# srp19, Signal recognition particle 19 kDa protein in Danio rerio

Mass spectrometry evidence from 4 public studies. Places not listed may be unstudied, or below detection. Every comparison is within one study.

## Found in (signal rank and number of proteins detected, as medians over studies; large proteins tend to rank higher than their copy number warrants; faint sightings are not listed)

• PAC2 cells — #2100 of 6400 (1 study)
• embryo — #2400 of 3800 (1 study)
• sperm — #3200 of 4700 (1 study)
• larval trunk — #4000 of 6800 (1 study)